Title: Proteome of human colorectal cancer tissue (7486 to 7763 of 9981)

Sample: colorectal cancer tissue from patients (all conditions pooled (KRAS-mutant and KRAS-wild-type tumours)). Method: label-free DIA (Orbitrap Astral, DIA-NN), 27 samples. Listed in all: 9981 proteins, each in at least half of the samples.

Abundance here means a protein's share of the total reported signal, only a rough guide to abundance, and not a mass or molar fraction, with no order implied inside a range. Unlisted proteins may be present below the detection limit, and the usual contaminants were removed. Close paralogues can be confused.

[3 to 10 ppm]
ATP-binding cassette sub-family A member 6 (ABCA6); Lysosomal cobalamin transporter ABCD4 (ABCD4); Actin-related protein 6 (ACTR6); Activin receptor type-1-like (ACVRL1); Probable inactive tRNA-specific adenosine deaminase-like protein 3 (ADAT3); Adhesion G protein-coupled receptor A2 (ADGRA2); Aryl hydrocarbon receptor (AHR); Adenylate kinase isoenzyme 6 (AK6); A-kinase anchor protein 10, mitochondrial (AKAP10); Alpha-ketoglutarate-dependent dioxygenase alkB homolog 3 (ALKBH3); Centrosome-associated protein ALMS1 (ALMS1); Archaemetzincin-2 (AMZ2); Ankyrin repeat domain-containing protein 54 (ANKRD54); AP-1 complex-associated regulatory protein (AP1AR); AP-4 complex subunit epsilon-1 (AP4E1); Apolipoprotein L6 (APOL6); Rho GTPase-activating protein 21 (ARHGAP21); Rho GTPase-activating protein 31 (ARHGAP31); Rho guanine nucleotide exchange factor 10 (ARHGEF10); AT-rich interactive domain-containing protein 4A (ARID4A); AT-rich interactive domain-containing protein 4B (ARID4B); Aspartoacylase (ASPA); Putative Polycomb group protein ASXL3 (ASXL3); Autophagy-related protein 2 homolog B (ATG2B); Phospholipid-transporting ATPase (ATP10B); Phospholipid-transporting ATPase IG (ATP11C); Polyamine-transporting ATPase 13A3 (ATP13A3); BAR/IMD domain-containing adapter protein 2-like 2 (BAIAP2L2); Bromodomain adjacent to zinc finger domain protein 2B (BAZ2B).
Bcl-2-like protein 2 (BCL2L2); BEN domain-containing protein 7 (BEND7); Baculoviral IAP repeat-containing protein 2 (BIRC2); Breast cancer metastasis-suppressor 1 (BRMS1); Uncharacterized protein C14orf119 (C14orf119); UPF0235 protein C15orf40 (C15orf40); UPF0690 protein C1orf52 (C1orf52); Complement C1q tumor necrosis factor-related protein 3 (C1QTNF3); Cell adhesion molecule 4 (CADM4); Caspase recruitment domain-containing protein 11 (CARD11); Cytosolic arginine sensor for mTORC1 subunit 2 (CASTOR2); Chromobox protein homolog 7 (CBX7); Coiled-coil domain-containing protein 28A (CCDC28A); CCN family member 5 (CCN5); T-cell surface glycoprotein CD8 alpha chain (CD8A); Cdc42 effector protein 2 (CDC42EP2); Cadherin-related family member 2 (CDHR2); Centrosomal protein of 44 kDa (CEP44); Centrosomal protein of 55 kDa (CEP55); Centrosomal protein of 85 kDa (CEP85); Cyclic GMP-AMP synthase (CGAS); Chromatin assembly factor 1 subunit B (CHAF1B); Chromodomain-helicase-DNA-binding protein 7 (CHD7); Cholinephosphotransferase 1 (CHPT1); Protein CIP2A (CIP2A); Cyclin-dependent kinases regulatory subunit 1 (CKS1B); Claudin domain-containing protein 1 (CLDND1); C-type lectin domain family 12 member A (CLEC12A); Contactin-associated protein 1 (CNTNAP1).
Protein cordon-bleu (COBL); Coronin-2B (CORO2B); Copine-8 (CPNE8); Death domain-containing protein CRADD (CRADD); DNA-directed RNA polymerase III subunit RPC9 (CRCP); Cysteine-rich PDZ-binding protein (CRIPT); Cysteine-rich secretory protein LCCL domain-containing 2 (CRISPLD2); Pre-mRNA-splicing factor CWC25 homolog (CWC25); Cytochrome P450 2J2 (CYP2J2); Cytohesin-2 (CYTH2); Cytohesin-3 (CYTH3); Death-associated protein kinase 1 (DAPK1); Death-associated protein kinase 2 (DAPK2); DDB1- and CUL4-associated factor 5 (DCAF5); DDB1- and CUL4-associated factor 6 (DCAF6); Diacylglycerol kinase epsilon (DGKE); ATP-dependent RNA helicase DHX33 (DHX33); Disks large homolog 5 (DLG5); Dimethylglycine dehydrogenase, mitochondrial (DMGDH); DnaJ homolog subfamily C member 16 (DNAJC16); Dedicator of cytokinesis protein 4 (DOCK4); Protein DOP1A (DOP1A); Kinetochore-associated protein DSN1 homolog (DSN1); tRNA-uridine aminocarboxypropyltransferase 2 (DTWD2); EF-hand domain-containing protein D1 (EFHD1); ETS homologous factor (EHF); Eukaryotic translation initiation factor 2-alpha kinase 3 (EIF2AK3); Eukaryotic translation initiation factor 4E-binding protein 2 (EIF4EBP2); Ectonucleotide pyrophosphatase/phosphodiesterase family member 3 (ENPP3).
Ectonucleoside triphosphate diphosphohydrolase 6 (ENTPD6); Epithelial-stromal interaction protein 1 (EPSTI1); ETS domain-containing transcription factor ERF (ERF); Histone-lysine N-methyltransferase EZH2 (EZH2); Fatty acid 2-hydroxylase (FA2H); Serine protease FAM111B (FAM111B); Soluble lamin-associated protein of 75 kDa (FAM169A); Protein FAM83F (FAM83F); Fanconi anemia group I protein (FANCI); FAST kinase domain-containing protein 1, mitochondrial (FASTKD1); F-box/LRR-repeat protein 20 (FBXL20); F-box/LRR-repeat protein 6 (FBXL6); F-box/SPRY domain-containing protein 1 (FBXO45); F-BAR domain only protein 1 (FCHO1); Ficolin-1 (FCN1); FYVE, RhoGEF and PH domain-containing protein 5 (FGD5); Flavin-containing monooxygenase 3 (FMO3); Fos-related antigen 2 (FOSL2); Forkhead box protein J3 (FOXJ3); FERM and PDZ domain-containing protein 2 (FRMPD2); Guanidinoacetate N-methyltransferase (GAMT); Neutral alpha-glucosidase C (GANC); Gametogenetin-binding protein 2 (GGNBP2); Glutathione hydrolase 6 (GGT6); Glutathione hydrolase 7 (GGT7); DNA replication complex GINS protein SLD5 (GINS4); Guanine nucleotide-binding protein subunit alpha-14 (GNA14); Guanine nucleotide-binding protein G(I)/G(S)/G(O) subunit gamma-11 (GNG11); G patch domain-containing protein 1 (GPATCH1).
GPN-loop GTPase 3 (GPN3); Integral membrane protein GPR180 (GPR180); GRAM domain-containing protein 2B (GRAMD2B); Growth hormone-regulated TBC protein 1 (GRTP1); Gasdermin-A (GSDMA); Genetic suppressor element 1 (GSE1); General transcription factor IIH subunit 1 (GTF2H1); GTP-binding protein 2 (GTPBP2); Guanylin (GUCA2A); HAUS augmin-like complex subunit 7 (HAUS7); HIRA-interacting protein 3 (HIRIP3); Hyaluronan mediated motility receptor (HMMR); 4-hydroxyphenylpyruvate dioxygenase-like protein (HPDL); BLOC-3 complex member HPS4 (HPS4); Hyccin (HYCC1); Interferon alpha-inducible protein 27, mitochondrial (IFI27); Intraflagellar transport protein 88 homolog (IFT88); Immunoglobulin kappa variable 2D-29 (IGKV2D-29); Immunoglobulin lambda variable 10-54 (IGLV10-54); Junctophilin-2 (JPH2); Histone acetyltransferase KAT5 (KAT5); Potassium voltage-gated channel subfamily KQT member 1 (KCNQ1); BTB/POZ domain-containing protein KCTD9 (KCTD9); Putative monooxygenase p33MONOX (KIAA1191); Kinesin-like protein KIF23 (KIF23); Kinesin-like protein KIF2C (KIF2C); Kinesin-like protein KIFC1 (KIFC1); Serine/threonine-protein kinase LATS1 (LATS1); LIM domain-binding protein 1 (LDB1).
LHFPL tetraspan subfamily member 2 protein (LHFPL2); Leukocyte immunoglobulin-like receptor subfamily B member 2 (LILRB2); Lipase maturation factor 1 (LMF1); Phosphatidate phosphatase LPIN2 (LPIN2); Phosphatidate phosphatase LPIN3 (LPIN3); Leucine-rich repeat-containing protein 15 (LRRC15); Leucine-rich repeat-containing protein 41 (LRRC41); Melanoma-associated antigen D1 (MAGED1); Membrane-associated guanylate kinase, WW and PDZ domain-containing protein 3 (MAGI3); Mitogen-activated protein kinase kinase kinase 4 (MAP3K4); Mitogen-activated protein kinase kinase kinase 6 (MAP3K6); Mitogen-activated protein kinase 7 (MAPK7); MAP kinase-activated protein kinase 5 (MAPKAPK5); Microtubule-associated protein tau (MAPT); Meiosis regulator and mRNA stability factor 1 (MARF1); S-adenosylmethionine synthase isoform type-1 (MAT1A); MBT domain-containing protein 1 (MBTD1); MAX gene-associated protein (MGA); Alpha-1,3-mannosyl-glycoprotein 4-beta-N-acetylglucosaminyltransferase B (MGAT4B); Matrix metalloproteinase-15 (MMP15); CDK-activating kinase assembly factor MAT1 (MNAT1); MOB kinase activator 3C (MOB3C); 2-acylglycerol O-acyltransferase 2 (MOGAT2); Myelin protein zero-like protein 2 (MPZL2); Large ribosomal subunit protein mL52 (MRPL52); Mitochondrial amidoxime-reducing component 1 (MTARC1); Methenyltetrahydrofolate synthase domain-containing protein (MTHFSD); Mucin-16 (MUC16); Unconventional myosin-XIX (MYO19).
Baculoviral IAP repeat-containing protein 1 (NAIP); Neuron navigator 1 (NAV1); Nuclear receptor coactivator 2 (NCOA2); Kinetochore protein NDC80 homolog (NDC80); NADPH-dependent diflavin oxidoreductase 1 (NDOR1); Neurofascin (NFASC); Nuclear factor 1 B-type (NFIB); Nuclear factor related to kappa-B-binding protein (NFRKB); Transcriptional repressor NF-X1 (NFX1); Nucleolar MIF4G domain-containing protein 1 (NOM1); Nitric oxide synthase 1 (NOS1); Neuronal cell adhesion molecule (NRCAM); Ribosome biogenesis protein NSA2 homolog (NSA2); Nuclear valosin-containing protein-like (NVL); Overexpressed in colon carcinoma 1 protein (OCC1); Oxysterol-binding protein-related protein 7 (OSBPL7); Pre-B-cell leukemia transcription factor 2 (PBX2); Platelet-derived growth factor receptor alpha (PDGFRA); PHD finger protein 1 (PHF1); Phytanoyl-CoA dioxygenase domain-containing protein 1 (PHYHD1); Cytosolic phospholipase A2 zeta (PLA2G4F); 1-phosphatidylinositol 4,5-bisphosphate phosphodiesterase beta-1 (PLCB1); Inactive phospholipase C-like protein 2 (PLCL2); Pleckstrin homology domain-containing family S member 1 (PLEKHS1); Polyisoprenoid diphosphate/phosphate phosphohydrolase PLPP6 (PLPP6); Patatin-like phospholipase domain-containing protein 4 (PNPLA4); DNA-directed RNA polymerase III subunit RPC8 (POLR3H); Neurabin-1 (PPP1R9A); Protein phosphatase PTC7 homolog (PPTC7).
Cell cycle checkpoint protein RAD1 (RAD1); Rap guanine nucleotide exchange factor 1 (RAPGEF1); Retinoic acid receptor responder protein 2 (RARRES2); Ras-like protein family member 12 (RASL12); Transcription factor RelB (RELB); E3 ubiquitin-protein ligase rififylin (RFFL); Transcription factor RFX3 (RFX3); Regulator of G-protein signaling 14 (RGS14); Regulator of G-protein signaling 3 (RGS3); Rab-interacting lysosomal protein (RILP); Ras and Rab interactor 2 (RIN2); GTP-binding protein Rit1 (RIT1); RNA ligase 1 (RLIG1); E3 ubiquitin-protein ligase RNF167 (RNF167); RNA polymerase II-associated protein 1 (RPAP1); RUN and FYVE domain-containing protein 2 (RUFY2); AP-4 complex accessory subunit RUSC1 (RUSC1); Store-operated calcium entry-associated regulatory factor (SARAF); Sarcosine dehydrogenase, mitochondrial (SARDH); Syndecan-2 (SDC2); Protein sidekick-1 (SDK1); L-serine dehydratase/L-threonine deaminase (SDS); P-selectin glycoprotein ligand 1 (SELPLG); Semaphorin-4G (SEMA4G); Serine incorporator 5 (SERINC5); Probable helicase senataxin (SETX); SH3 domain-binding protein 2 (SH3BP2); NAD-dependent protein deacetylase sirtuin-1 (SIRT1); Solute carrier family 22 member 3 (SLC22A3).
Glucose-6-phosphate exchanger SLC37A1 (SLC37A1); Sodium-dependent multivitamin transporter (SLC5A6); Sodium/hydrogen exchanger 6 (SLC9A6); Slit homolog 3 protein (SLIT3); Synaptosomal-associated protein 47 (SNAP47); Sorting nexin-14 (SNX14); Transcription factor Sp2 (SP2); Kinetochore protein Spc24 (SPC24); Transcription factor PU.1 (SPI1); Spondin-2 (SPON2); Serum response factor (SRF); CMP-N-acetylneuraminate-beta-galactosamide-alpha-2,3-sialyltransferase 1 (ST3GAL1); Stromal interaction molecule 2 (STIM2); Serine/threonine-protein kinase 17B (STK17B); Succinyl-CoA:glutarate CoA-transferase (SUGCT); Synaptotagmin-1 (SYT1); TGF-beta-activated kinase 1 and MAP3K7-binding protein 2 (TAB2); TBC1 domain family member 30 (TBC1D30); Tectonin beta-propeller repeat-containing protein 1 (TECPR1); Calcineurin B homologous protein 3 (TESC); Testis-expressed protein 30 (TEX30); Thrombomodulin (THBD); TRAF-interacting protein with FHA domain-containing protein A (TIFA); Mitochondrial import inner membrane translocase subunit Tim17-A (TIMM17A); Delta(14)-sterol reductase TM7SF2 (TM7SF2); Transmembrane 7 superfamily member 3 (TM7SF3); Transmembrane and coiled-coil domains protein 1 (TMCC1); Transmembrane and coiled-coil domain protein 3 (TMCC3); Transmembrane protein 143 (TMEM143).
Transmembrane protein 171 (TMEM171); TNFAIP3-interacting protein 2 (TNIP2); tRNA-splicing endonuclease subunit Sen54 (TSEN54); Tetratricopeptide repeat protein 28 (TTC28); Tetratricopeptide repeat protein 5 (TTC5); Protein unc-119 homolog A (UNC119); rRNA-processing protein UTP23 homolog (UTP23); Vacuolar protein sorting-associated protein 54 (VPS54); V-set and immunoglobulin domain-containing protein 10 (VSIG10); V-set and immunoglobulin domain-containing protein 4 (VSIG4); DNA repair protein complementing XP-A cells (XPA); Exportin-6 (XPO6); Solute carrier family 53 member 1 (XPR1); Xyloside xylosyltransferase 1 (XXYLT1); Xylosyltransferase 1 (XYLT1); Zinc finger and BTB domain-containing protein 7B (ZBTB7B); Zinc finger protein 592 (ZNF592).